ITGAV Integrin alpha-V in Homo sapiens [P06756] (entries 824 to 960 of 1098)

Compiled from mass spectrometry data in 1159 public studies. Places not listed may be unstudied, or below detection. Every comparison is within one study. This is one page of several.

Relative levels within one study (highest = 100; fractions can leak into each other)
- A-498 cells 100, Caki-2 cells 49, Caki-1 cells 30, ACHN cells 29, down to ECRF24 cells 18
- SEM cells cell surface 100, EBV B lymphoblastoid cells cell surface 34, SUP-B15 cells cell surface 9, RS4;11 cells cell surface 4, down to BV-173 cells cell surface 1
- HEL92.1.7 cells 100, KG-1a cells 34, SD-1 cells 27, PL-21 cells 17, down to SET-2 cells 8
- RPMI-7951 cells 100, SH-4 cells 67, A375 cells 35, SK-MEL-1 cells 31, down to G-361 cells 11
- SEM cells 100, COG-LL-356h cells 65, CCRF-SB cells 64, Jurkat cells 62, down to COG-LL-394h cells 7
- SU.86.86 cells 100, TT cells 50, KYSE-270 cells 50, COR-L24 cells 34
- foreskin fibroblasts 100, embryonic stem cells 8, 2102Ep cells 2
- fibroblastic foci 100, mature scar 35, lung alveoli 26
- HUVEC 100, iPSC-derived endothelial cells 94, induced pluripotent stem cells 15
- fractions of trophectoderm stem cells: extracellular vesicles 100, nanovesicles 7, whole 6
- SK-N-AS cells 100, CAL-33 cells 43, HEK293T cells 11, Jurkat cells 9
- RPE1 cells 100, U2OS cells 69, HCT116 cells 23, HEK293T cells 9
- Huh7 cells 100, SNU-387 cells 60, HLE cells 47, Hep3B cells 43, down to HuH-1 cells 14
- LPS141 cells 100, SK-MEL-2 cells 92, NCI-H2030 cells 50, NCI-H1975 cells 45, down to K562 cells 13
- AsPC-1 cells 100, HPAC cells 96, PANC-1 cells 72, SW1990 cells 47, down to MIA PaCa-2 cells 15
- GAMG cells 100, U2OS cells 62, A549 cells 62, MCF7 cells 43, down to Jurkat cells 6
- Huh7 cells 100, SNU-387 cells 60, HLE cells 47, PH5CM-LTb1 cells 45, down to HuH-1 cells 14
- NCI-H1437 cells culture medium 100, NCI-H1975 cells culture medium 69, NCI-H23 cells culture medium 31
- A2780 cells 100, KURAMOCHI cells 66, SK-OV-3 cells 38, NIH:OVCAR-3 cells 37, down to ES-2 cells 8
- gastric tumor stroma 100, gastric tumor tissue 76, gastric tumor tissue immune cells 43
- fractions of neural stem cells: nucleus 100, whole 57, cytosol 41
- fractions of DiFi cells: extracellular vesicles 100, heavy extracellular vesicles 34
- MCF-12F cells mitochondria 100, T47D cells mitochondria 5, MDA-MB-231 cells mitochondria 3
- fractions of HEK293T cells: REEP5-positive ER membrane vesicles 100, microsomes 20, whole 10
- fractions of HEK293T cells: SEC61b-positive ER membrane vesicles 100, microsomes 28, whole 14
- fractions of aorta: anion exchange early peak 100, anion exchange late peak 51, whole extract 36

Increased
- 6 Gy irradiation (48 h) vs untreated, in PBRM1 knockout cells — human 1BR3-hTERT immortalized fibroblasts — 1.5× (n=2)
- dBET6-resistant vs parental — human A1847 ovarian cancer cells — 1.5× (n=4)
- gefitinib (48 h) vs untreated, both with control siRNA — human A431 epidermoid carcinoma cells — 1.5× (n=3)
- doxycycline-induced EWSR1-FLI1 knockdown vs untreated — human A673 Ewing sarcoma cells with doxycycline-inducible EWSR1-FLI1 shRNA — 1.7× (n=3)
- TGF-β1 (2 ng/ml, days 7-13) vs untreated, both at day 13 — primary human alveolar type 2 epithelial cells cultured in decellularized human lung slices (newly synthesized proteins) — 19× (n=4)
- TGS1 knockdown vs control shRNA — human acute myeloid leukaemia cells — 2.1× (n=3)
- osteogenic induction for 14 days vs growth medium (day 0), mock control cells — human ASC/TERT1 adipose-derived mesenchymal stem cells carrying an empty vector — 1.9× (n=3)
- EBV infection (2 days) vs uninfected — primary B cells isolated from human peripheral blood and cultured — 2.7× (n=3)
- EBV infection (4 days) vs uninfected — primary B cells isolated from human peripheral blood and cultured — 4.9× (n=3)
- EBV infection (7 days) vs uninfected — primary B cells isolated from human peripheral blood and cultured — 4.3× (n=3)
- EBV infection (14 days) vs uninfected — primary B cells isolated from human peripheral blood and cultured — 3.8× (n=3)
- EBV infection (28 days) vs uninfected — primary B cells isolated from human peripheral blood and cultured — 4.4× (n=3)
- active MSC-EV preparations vs platelet lysate EV control — extracellular vesicles from conditioned medium of human bone marrow mesenchymal stromal cells vs extracellular vesicles prepared from unconditioned platelet lysate-supplemented culture medium — 2× (n=3)
- triple-negative breast tumor vs matched adjacent non-tumor tissue — surgically resected breast tissue from patients with triple-negative breast cancer — 1.5× (n=9)
- STM METTL3 inhibitor vs DMSO — cultured human cells — 1.4× (n=4)
- conversion into adipocyte-like cells vs non-converted fibroblasts — normal human dermal fibroblasts cultured in vitro — 1.6× (n=6)
- embryoid bodies vs iPSCs — embryoid bodies differentiated from human hi12 iPSCs vs human hi12 induced pluripotent stem cells — 1.5× (n=3)
- embryoid body differentiation vs undifferentiated stem cells — embryoid bodies differentiated from human H9 embryonic stem cells vs human H9 embryonic stem cells — 1.9× (n=3)
- Barrett's esophagus vs normal esophagus — esophageal biopsies from humans — 1.7× (n=5)
- doxycycline-induced EWSR1-FLI1 knockdown vs untreated — human EW-22 Ewing sarcoma cells with doxycycline-inducible EWSR1-FLI1 shRNA — 1.7× (n=3)
- doxycycline-induced EWSR1-FLI1 knockdown vs untreated — human EW-7 Ewing sarcoma cells with doxycycline-inducible EWSR1-FLI1 shRNA — 1.6× (n=3)
- YRDC knockdown vs control knockdown, both in high threonine medium — human GSC456 glioblastoma stem cells — 1.5× (n=4)
- IL-1β vs vehicle control — human HaCaT keratinocyte cell pellets — 1.6× (n=5)
- gefitinib-resistant HCC827/GR vs parental HCC827 — human HCC827 lung adenocarcinoma cells — 1.7× (n=3)
- TGFB1 (10 ng/mL, 48 h) vs untreated — human HCCLM3 hepatocellular carcinoma cells — 2.1× (n=3)
- MRPS27 knockout vs wild type — human HEK293 cells — 1.7× (n=4)
- MRPS31 knockout vs wild type — human HEK293 cells — 1.6× (n=4)
- ATP5F1B knockout vs wild type — human HEK293 cells — 2.9× (n=3)
- chronic heat stress 39 °C for 4 days vs 37 °C, wild type — human HEK293T cells — 1.8× (n=3)
- chronic heat stress 39 °C for 4 days vs 37 °C, Hsp90α knockout — human HEK293T cells — 1.8× (n=3)
- chronic heat stress 39 °C for 4 days vs 37 °C, Hsp90β knockout — human HEK293T cells — 1.7× (n=3)
- MG132 vs DMSO in complete medium — human HEK293T cells — 2× (n=4)
- high-dose deoxynivalenol vs DMSO vehicle — differentiated human HepaRG hepatocyte-like cells — 2× (n=4)
- serum-free substitute vs fetal bovine serum at seeding, 1 week culture — 3D spheroids of primary human hepatocytes — 1.7× (n=4)
- serum-free substitute vs fetal bovine serum at seeding, 3 weeks culture — 3D spheroids of primary human hepatocytes — 1.6× (n=4)
- RSL3 vs vehicle (DMSO) — human HT-1080 fibrosarcoma cells — 1.5× (n=3)
- PSTK knockout vs wild type, both treated with BSO — human HT-1080 cells — 1.6× (n=5)
- ionizing radiation-induced senescence vs proliferating cells — human hTERT RPE-1 retinal pigment epithelial cells — 2.2× (n=4)
- induced hepatocytes vs iPSCs, both control — induced hepatocytes differentiated from human iPSCs in culture vs human induced pluripotent stem cells — 2.6× (n=5)
- ATG12 knockout vs wild type — human H9 embryonic stem cell-derived induced neurons at day 20 of differentiation — 1.3× (n=4)
- pro-fibrotic conditions (no bFGF, higher seeding density) vs control (bFGF) — decellularized extracellular matrix deposited by iPSC-derived cardiac fibroblasts — 3× (n=3)
- day 60 vs day 5 of maturation, wild type — human iPSC-derived cardiomyocytes — 3.2× (n=3)
- day 60 vs day 5 of maturation, cTnC D65A mutant — human iPSC-derived cardiomyocytes — 5.5× (n=3)
- iPSC-derived endothelial cells (day 21) vs undifferentiated iPSCs — human iPSC-derived endothelial cells vs human induced pluripotent stem cells — 6.1× (n=3)
- day 17 of differentiation vs day 0 — human induced pluripotent stem cells differentiated into keratinocytes in culture — 9.2× (n=5)
- day 4 of differentiation vs day 0 iPSCs — human Ff-I01 iPSCs differentiated into hepatocyte-like cells in 2D culture — 1.6× (n=2)
- day 7 of differentiation vs day 0 iPSCs — human Ff-I01 iPSCs differentiated into hepatocyte-like cells in 2D culture — 2.2× (n=3)
- day 9 of differentiation vs day 0 iPSCs — human Ff-I01 iPSCs differentiated into hepatocyte-like cells in 2D culture — 2.9× (n=3)
- day 11 of differentiation vs day 0 iPSCs — human Ff-I01 iPSCs differentiated into hepatocyte-like cells in 2D culture — 2.8× (n=3); this study has 3 more such comparisons
- pitavastatin (24 h) vs DMSO, in BRAF-inhibitor resistant cells — human K029A melanoma cells — 1.6× (n=3)
- pitavastatin (24 h) vs DMSO, in LacZ-expressing cells — chronically BRAF-inhibitor adapted human K029A melanoma cells — 1.3× (n=3)
- ATP6V1E1 knockdown vs non-targeting control — lysosomes isolated by Lyso-IP from human K562 CRISPRi cells (total lysosomal extract) — 2× (n=3)
- polyomavirus BK nephropathy vs stable graft function control — formalin-fixed paraffin-embedded kidney transplant biopsies from patients — quantified only in BK nephropathy (n=5, technical repeats)
- RUNX1 depletion vs control — RNA-crosslinked protein interphase (OOPS) from human KU812 cells — 1.5× (n=3)
- severe alcohol-related hepatitis vs healthy liver — RIPA-soluble protein fraction of human liver tissue — 13× (n=11)
- alcohol-related cirrhosis vs healthy liver — RIPA-soluble protein fraction of human liver tissue — 6.8× (n=11)
- 10 nM R1881 vs ethanol vehicle — human LNCaP cells grown in charcoal-stripped serum medium — 2.4× (n=3)
- TGF-β1 vs untreated — human LX-2 hepatic stellate cell line lysates — 1.9× (n=6)
- TGF-β1 (10 days) vs untreated — human MCF10A cells — 2.6× (n=2)
- FGF2 (24 h) vs control — human MCF-7 breast cancer cells — 5.4× (n=3)
- FGF4 (24 h) vs control — human MCF-7 breast cancer cells — 4.7× (n=3)
- palbociclib (7 days) vs DMSO, in serum-containing medium — human MDA-MB-231 breast cancer cells — 1.8× (n=2)
- palbociclib (7 days) vs DMSO, serum-free medium for the last 24 h — human MDA-MB-231 breast cancer cells — 1.3× (n=3)
- radioresistant vs parental (radiosensitive) — human MDA-MB-231 triple-negative breast cancer cells — 1.5× (n=3)
- wild-type FLI1 overexpression vs empty vector — human MEG-01 megakaryoblastic cells — 1.7× (n=4)
- doxycycline-induced EWSR1-FLI1 knockdown vs untreated — human MHH-ES-1 Ewing sarcoma cells with doxycycline-inducible EWSR1-FLI1 shRNA — 2.1× (n=3)
- M2a (M-CSF, then IL-4 and IL-13) vs M1 (GM-CSF, then LPS and IFN-γ) — primary human monocyte-derived macrophages differentiated in vitro from blood CD14+ monocytes — 2.8× (n=4)
- M2c (M-CSF, then IL-10) vs M1 (GM-CSF, then LPS and IFN-γ) — primary human monocyte-derived macrophages differentiated in vitro from blood CD14+ monocytes — 4× (n=4)
- TGF-beta (24 h) vs unstimulated — human NCI-H1975 lung carcinoma cells — 3.2× (n=3)
- RMC-7977 (168 h) vs DMSO — human PANC-1 pancreatic cancer cells — 1.9× (n=3)
- acinar cell carcinoma vs normal — formalin-fixed paraffin-embedded pancreas tissue from people — 4.9× (n=9)
- pancreatoblastoma vs normal — formalin-fixed paraffin-embedded pancreas tissue from people — 5.3× (n=9)
- pancreatic ductal adenocarcinoma vs normal — formalin-fixed paraffin-embedded pancreas tissue from people — 24× (n=9)
- 500 nM brequinar (7 days) vs DMSO — human PaTu-8902 pancreatic cancer cells — 1.3× (n=3)
- 5 uM brequinar (24 h) vs DMSO — human PaTu-8988T pancreatic cancer cells — 1.4× (n=3)
- ZNF217 knockout vs wild type — human RC-K8 lymphoma cell clones — 1.5× (n=4)
- doxycycline-induced EWSR1-FLI1 knockdown vs untreated — human RD-ES Ewing sarcoma cells with doxycycline-inducible EWSR1-FLI1 shRNA — 1.8× (n=3)
- day 3 vs day 0 of neuronal induction, 2D culture — human ReNcell neural stem cells differentiated into neurons — 1.9× (n=2)
- day 8 vs day 0 of neuronal induction, 2D culture — human ReNcell neural stem cells differentiated into neurons — 1.6× (n=2)
- day 18 vs day 0 of neuronal induction, 2D culture — human ReNcell neural stem cells differentiated into neurons — 2.2× (n=2)
- day 3 vs day 0 of neuronal induction, 3D culture — human ReNcell neural stem cells differentiated into neurons — 1.4× (n=2); this study has 2 more such comparisons
- 10 µM TBBPA vs DMSO (8 days) — in vitro differentiated human SGBS adipocytes — 1.5× (n=4)
- heterozygous USP7 knockout vs wild type, undifferentiated — human SH-SY5Y neuroblastoma cells — 2× (n=3)
- heterozygous USP7 knockout vs wild type, differentiated — human SH-SY5Y neuroblastoma cells — 2.1× (n=3)
- FT671 vs DMSO, undifferentiated — human SH-SY5Y neuroblastoma cells — 2.2× (n=3)
- retinoic acid in 10% FBS for 6 days vs undifferentiated — human SH-SY5Y neuroblastoma cells — 3.3× (n=3)
- retinoic acid then retinoic acid plus TPA in 10% FBS for 6 days vs undifferentiated — human SH-SY5Y neuroblastoma cells — 2.6× (n=3)
- retinoic acid in 3% FBS for 6 days vs undifferentiated — human SH-SY5Y neuroblastoma cells — 2.8× (n=3)
- retinoic acid then retinoic acid plus TPA in 3% FBS for 6 days vs undifferentiated — human SH-SY5Y neuroblastoma cells — 2.3× (n=3)
- differentiation for 10 days vs undifferentiated, wild type — human SH-SY5Y neuroblastoma cells — 2× (n=3)
- doxycycline-induced EWSR1-FLI1 knockdown vs untreated — human SK-ES-1 Ewing sarcoma cells with doxycycline-inducible EWSR1-FLI1 shRNA — 1.9× (n=3)
- 3D culture vs 2D culture — human SK-HEP-1 hepatocellular carcinoma cells — 2.3× (n=4)
- 4 days vs 0 min of differentiation — human pluripotent stem cells differentiating into cerebral organoids — 1.3× (n=4)
- FB23-2 (8 µM, 24 h) vs DMSO — patient-derived SU-DIPGXIII diffuse midline glioma cells — 1.7× (n=3)
- MVA infection (12 h) vs mock-infected (12 h) — PMA-differentiated human THP-1 macrophages — 1.5× (n=2)
- MVA infection with cytosine arabinoside (12 h) vs mock-infected (12 h) — PMA-differentiated human THP-1 macrophages — 1.4× (n=2)
- PMA-differentiated M0 macrophages vs undifferentiated THP-1 monocytes — PMA-differentiated human THP-1 macrophages vs human THP-1 cells — 4.9× (n=3)
- 2% DMSO vs N2B27 medium without DMSO — human naive pluripotent stem cells differentiated in 2D culture toward trophectoderm — 1.7×
- CPSF6 knockdown vs non-silencing control, both at 39 °C — human U-2 OS osteosarcoma cells — 1.7× (n=4)

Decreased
- BRAF inhibitor-resistant vs sensitive A375 cells — human A375 melanoma cells — 1.6× (n=3)
- CR-1-31-B (10 nM, 36 h) vs DMSO — BRAF-inhibitor-resistant human A375R melanoma cells selected with PLX4032 — 1.5× (n=4)
- actinomycin D + nutlin-3a vs untreated — human A549 lung carcinoma cells (lysate) — 2.9× (n=3)
- RS-35d (20 µM, 24 h) vs DMSO vehicle — human BxPC-3 pancreatic ductal adenocarcinoma cells — 5.5× (n=3)
- atheromatous plaque vs healthy artery — human carotid artery tissue — quantified only in Healthy (n=5)
- L37AY40A mutant anastellin (30 µM, 24 h) vs untreated — conditioned basal media from primary human coronary artery smooth muscle cells — 2× (n=3)
- neurons vs neural progenitor cells — cortical neurons differentiated from human induced pluripotent stem cells vs neural progenitor cells differentiated from human induced pluripotent stem cells — 3.8× (n=6)
- BI03058451 (1 µM, 24 h) vs DMSO — human HEK293 cells — 1.4× (n=3)
- cycloheximide (100 µg/ml, 24 h) vs DMSO — human HEK293 cells — 1.4× (n=3)
- CC-885 (1 µM, 24 h) vs DMSO — human HEK293 cells — 1.4× (n=3)
- HNF4A SUMO consensus motif mutant (K365R, D367A) vs wild type, at day 9 — hepatic progenitor cells (day 9 of differentiation) derived from human embryonic stem cells — 2.7× (n=4)
- HNF4A DNA-binding domain deletion vs wild type, at day 16 — immature hepatocytes (day 16 of differentiation) derived from human embryonic stem cells — 1.7× (n=4)